== Mus musculus Mmaa (Methylmalonic aciduria type A homolog, mitochondrial) ==

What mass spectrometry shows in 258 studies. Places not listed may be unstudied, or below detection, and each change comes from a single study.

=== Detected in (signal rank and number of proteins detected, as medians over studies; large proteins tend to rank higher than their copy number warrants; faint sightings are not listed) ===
- bone marrow inflammatory monocytes — #920 of 6700 (1 study)
- kidney tubules — #880 of 6100 (2 studies, 790 to 980)
- gastric epithelial cells — #770 of 4400 (1 study)
- cardiomyocytes — #760 of 3900 (2 studies, 700 to 820)
- heart left ventricle — #800 of 4200 (5 studies, 290 to 1000)
- hepatocytes — #900 of 3900 (5 studies, 710 to 2700)
- brown adipose tissue — #980 of 4500 (10 studies, middle half 910 to 1200)
- left ventricle — #1000 of 4800 (5 studies, 720 to 1300)
- right ventricle — #1100 of 4900 (3 studies, 900 to 1300)
- pancreatic epithelial cells — #1300 of 5400 (1 study)
- left atrium — #1300 of 5300 (2 studies, 1100 to 1500)
- right atrium — #1400 of 5500 (2 studies, 1100 to 1600)
- colon epithelium (Mus musculus with Citrobacter rodentium) — #1500 of 6300 (1 study)
- adipose tissue — #1600 of 6500 (1 study)
- heart — #1300 of 4000 (28 studies, middle half 1000 to 1500)
- colon epithelial cells — #1800 of 6800 (3 studies, 1200 to 2400)
- heart infarct border zone — #1200 of 2900 (1 study)
- soleus muscle — #1700 of 4900 (4 studies, 940 to 2100)
- skeletal muscle fibers — #1100 of 1800 (1 study)
- splenic red pulp macrophages — #2200 of 6400 (1 study)
- liver — #2000 of 5300 (63 studies, middle half 1800 to 2300)
- diaphragm — #2200 of 6100 (1 study)
- alveolar type 2 cells — #1700 of 3700 (1 study)
- kidney — #2200 of 5700 (21 studies, middle half 1500 to 2400)
- striatum — #2700 of 7800 (3 studies, 2400 to 5300)
- gonadal adipose tissue — #2500 of 6400 (1 study)
- microglia — #2400 of 5800 (3 studies, 1700 to 2700)
- intestinal epithelial cells — #2800 of 7300 (1 study)
- colon (Mus musculus with Citrobacter rodentium) — #2300 of 4700 (1 study)
- subcutaneous adipose tissue — #3100 of 8700 (1 study)
- stomach — #2900 of 7700 (3 studies, 2100 to 4900)
- small intestine epithelium — #2400 of 4900 (1 study)
- primary hepatocytes — #2400 of 4900 (2 studies, 2100 to 2700)
- quadriceps muscle — #2300 of 4700 (2 studies, 1400 to 3300)
- large intestine — #3000 of 7300 (1 study)
- intestinal crypts — #2200 of 4100 (1 study)
- jejunum — #3100 of 7600 (2 studies, 990 to 5100)
- glomerulus — #2500 of 5100 (4 studies, 2100 to 3900)
- pancreas — #3000 of 7400 (2 studies, 2800 to 3300)
- submandibular gland — #2200 of 3900 (1 study)
- prefrontal cortex — #2700 of 5600 (2 studies, 1900 to 3500)
- muscle — #2100 of 3500 (1 study)
- distal colon — #2800 of 6000 (1 study)
- lung — #3100 of 7000 (7 studies, 1500 to 3900)
- visceral adipose tissue — #3500 of 8700 (1 study)
- skeletal muscle — #2300 of 3700 (6 studies, 1900 to 4600)
- aorta — #2400 of 4200 (2 studies, 2400 to 2500)
- proximal colon — #2900 of 5900 (1 study)
- dentate gyrus — #2600 of 4700 (1 study)
- MII oocytes — #2800 of 5200 (2 studies, 2200 to 3300)
- Neuro-2a cells — #3300 of 7200 (2 studies, 3000 to 3600)
- primary neurons — #3800 of 9200 (1 study)
- gastrocnemius muscle — #2500 of 4000 (2 studies, 1800 to 3200)
- kidney glomerulus — #3800 of 8800 (1 study)
- colon — #3700 of 8200 (4 studies, 1900 to 4600)
- thoracic aorta — #3700 of 7900 (1 study)
- cortical neurons — #3300 of 6500 (4 studies, 2800 to 4000)
- subcutaneous white adipose tissue — #3200 of 6100 (3 studies, 2500 to 3900)
- hypothalamus — #3400 of 6700 (4 studies, 2400 to 3900)
- epididymal white adipose tissue — #3300 of 6100 (2 studies, 2900 to 3800)
- cortical astrocytes — #3400 of 6500 (1 study)
- brain — #3500 of 6700 (17 studies, middle half 3200 to 4600)
- small intestine — #3300 of 6000 (2 studies, 3000 to 3600)
- sublingual gland — #2600 of 3900 (1 study)
- glomeruli — #4200 of 9700 (1 study)
- testis — #4100 of 8900 (2 studies, 3200 to 5000)
- forebrain excitatory neurons — #3000 of 4700 (1 study)
- hippocampus — #3700 of 6800 (9 studies, middle half 3600 to 3900)
- ileum — #3500 of 6100 (1 study)
- cortex — #3600 of 6700 (1 study)
- cerebellum — #3500 of 6200 (2 studies, 3400 to 3600)
- forearm bone — #3600 of 6400 (1 study)
- dorsal root ganglion — #4200 of 8800 (2 studies, 3000 to 5500)
- IMG microglial cells — #4100 of 7800 (2 studies, 3800 to 4300)
- liver-recruited macrophages — #3100 of 4600 (1 study)
- late 1-cell embryo — #3300 of 5200 (2 studies, 3300 to 3400)
- hippocampal neurons — #4000 of 7300 (2 studies, 4000 to 4100)
- embryonic fibroblasts — #4500 of 8800 (3 studies, 4100 to 5500)
- forebrain — #4200 of 7600 (1 study)
- spleen — #4500 of 8600 (3 studies, 4300 to 5900)
- brain endothelial cells — #3600 of 5500 (3 studies, 2700 to 3900)
- spinal cord stem cell cultures — #3400 of 4900 (1 study)
- peritoneal macrophages — #4100 of 6800 (1 study)
- cerebral cortex — #4100 of 7000 (5 studies, 3700 to 4700)
- podocytes — #4300 of 7400 (1 study)
- astrocytes — #3700 of 5500 (1 study)
- intestine — #4500 of 8000 (1 study)
- C2C12 cells — #4300 of 7200 (1 study)
- pancreatic islets — #4400 of 7200 (2 studies, 3600 to 5100)
- thymus — #4600 of 7900 (2 studies)
- spermatocytes — #4500 of 7000 (1 study)
- spermatogonia — #4700 of 7300 (1 study)
- gonadal white adipocytes — #4900 of 7600 (1 study)
- fibroblasts — #5000 of 7900 (1 study)
- hepatoma cells — #5400 of 8600 (1 study)
- thalamus — #5400 of 8800 (1 study)
- ovary — #5200 of 7900 (1 study)

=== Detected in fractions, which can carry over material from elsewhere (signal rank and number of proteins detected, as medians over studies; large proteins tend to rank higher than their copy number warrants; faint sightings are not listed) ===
- brown adipose tissue, mitochondria — #290 of 2900 (2 studies, 210 to 370)
- heart, mitochondria — #360 of 2200 (2 studies, 340 to 380)
- heart left ventricle, soluble fraction — #700 of 3800 (1 study)
- heart, decellularized extracellular matrix — #600 of 2600 (1 study)
- brown adipocytes, mitochondria — #700 of 3200 (1 study)
- liver, nuclear extract — #1300 of 6500 (1 study)
- heart, membranes — #1200 of 4900 (1 study)
- kidney, nuclear extract — #1400 of 7200 (1 study)
- embryonic stem cells, chromatin — #2200 of 7900 (1 study)

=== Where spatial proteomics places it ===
- mitochondrion — cortical neurons, primary neurons, liver

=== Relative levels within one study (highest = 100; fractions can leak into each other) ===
- left ventricle 100, right ventricle 91, right atrium 34, left atrium 29
- kidney 100, liver 99, brain 39
- kidney 100, lung 20
- liver 100, kidney 86, brain 43
- heart 100, stomach 56, kidney 50, liver 45, down to bone marrow 12

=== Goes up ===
- anti-IgM (40 h) vs naive — B cells purified from lymph nodes of adult C57BL/6 mice — 2.6× (n=3)
- anti-IgM + anti-CD40 (40 h) vs naive — B cells purified from lymph nodes of adult C57BL/6 mice — 2.1× (n=3)
- CMTR1 conditional knockout (Emx1-Cre) vs wild type — hippocampus of 10-week-old male mice — 1.3× (n=4)
- differentiated enterocyte-like state (Wnt inhibition with IWP-2) vs crypt-like state (Wnt stimulation with CHIR99021) — mini-gut organoids grown from mouse Lgr5+ intestinal stem cells in Matrigel — 2× (n=3)
- differentiated (Wnt inhibition, IWP-2) vs crypt-like (Wnt stimulation, CHIR99021) — mini-gut organoids grown in Matrigel from mouse Lgr5+ intestinal stem cells — 2× (n=3)
- 4 weeks vs 1 week of age — kidney of C57BL/6J mice — 3.2× (n=10)
- 4 weeks vs 1 week of age — liver of C57BL/6J mice — 2× (n=10)
- p62 T352A knock-in vs p62 wild type, both with hepatocyte Atg7 knockout — cytoplasmic fraction of livers from 3-month-old C57BL/6 mice — 1.9×
- 24 h 2D culture of primary hepatocytes vs whole liver — primary hepatocytes isolated from liver of adult male C57BL/6NTac mice and 2D-cultured vs liver of adult male C57BL/6NTac mice — 4× (n=8)
- voluntary wheel running vs sedentary, female mice at ZT16 — quadriceps muscle of young mice — 1.6× (n=3)
- cold (5 °C) vs thermoneutral (30 °C), 3 weeks — subcutaneous white adipose tissue of male C57BL/6J mice — 3.9× (n=5)
- Mov10l1 conditional knockout vs littermate control — testes of adult mice — 3.4× (n=5)
- 5% protein vs 20% protein diet, both high-carbohydrate, wild type — white adipose tissue of mice — 2.5× (n=4)

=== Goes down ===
- Bud23 knockout (Mck-Cre) vs Cre-negative littermate control — hearts of 26-day-old Bud23 fl/fl mice — 1.7× (n=3)
- heterozygous Chchd10 mutant knock-in vs wild type — heart tissue of mice — 1.9× (n=4)
- Tfam knockout vs control — Percoll-purified mitochondria from hearts of mice — 2× (n=2)
- Mterf4 knockout vs control — Percoll-purified mitochondria from hearts of mice — 2.4× (n=4)
- Lrpprc knockout vs control — Percoll-purified mitochondria from hearts of mice — 2× (n=3)
- Lrpprc knockout vs control at 7 weeks of age — Percoll-purified mitochondria from hearts of mice — 1.6× (n=4)
- AAV wild-type Rbm20 vs PBS, in wild-type mice — hearts of mice — 1.4× (n=4)
- Rbm20 P635L knock-in vs wild type — NP-40 soluble fraction of left ventricles of 14-17 week old mice — 1.3× (n=6)
- unilateral ureteral obstruction vs sham operation — kidney of adult mice — quantified only in Sham (n=5)
- Coasy ASO vs control ASO, both on CDAHFD — liver of mice — 2.2× (n=6)
- CCl4 vs olive oil control — liver of male C57BL/6 mice — 1.4× (n=3)
- hepatocyte-specific Atg7 knockout vs control — cytoplasmic fraction of livers from 3-month-old C57BL/6 mice — 1.6×
- C26 tumour-bearing cachexia vs PBS control, both vehicle-treated — liver of adult male CD2F1 mice — 1.5× (n=4)
- Cln3Δex7/8 homozygous vs control, at 12 months of age — acutely isolated (CD11b MACS) microglia from mice — 5.2× (n=4)
- Pkp2 conditional knockout vs control — right ventricle of mice — 1.5× (n=5)
- high-fat diet vs control diet — visceral white adipose tissue of adult male C57BL/6 mice — 1.6× (n=6)

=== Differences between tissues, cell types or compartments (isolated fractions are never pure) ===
- kidney vs brain — Mus musculus — 2.6× higher (n=2)
- kidney vs brain — Mus musculus — 2× higher (n=2)
- left atrium vs left ventricle — heart tissue of mice — 2.9× lower (n=3)
- liver vs brain — Mus musculus — 2.6× higher (n=2)
- liver vs brain — Mus musculus — 2.3× higher (n=2)
- lung vs kidney — Mus musculus — 5.8× lower (n=3)
- lung vs liver, ZT7 — Mus musculus nuclear extract — 2.5× lower (n=3)
- lung vs liver, ZT10 — Mus musculus nuclear extract — 2.9× lower (n=3)
- right atrium vs right ventricle — heart tissue of mice — 2.7× lower (n=3)